Dmel\CG15201 (GEO11412p1) in Drosophila melanogaster [Q9VZ24]

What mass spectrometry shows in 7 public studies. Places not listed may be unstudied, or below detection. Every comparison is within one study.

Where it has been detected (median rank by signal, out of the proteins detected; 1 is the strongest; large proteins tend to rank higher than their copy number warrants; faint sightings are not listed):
- head — #1300 of 5300 (3 studies, 660 to 2700)
- larva — #1600 of 5100 (2 studies, 910 to 2300)
- prepupa — #2700 of 6900 (1 study)

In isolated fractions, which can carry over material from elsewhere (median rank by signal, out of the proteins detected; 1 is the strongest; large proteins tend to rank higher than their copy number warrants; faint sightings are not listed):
- brain, mitochondria — #370 of 2000 (1 study)

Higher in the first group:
- salm knockdown vs wild type, in indirect flight muscles of adult Drosophila melanogaster: 2× (n=2)

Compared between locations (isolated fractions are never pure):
- jump muscle vs flight muscle, in Drosophila melanogaster: 2.9× higher (n=2)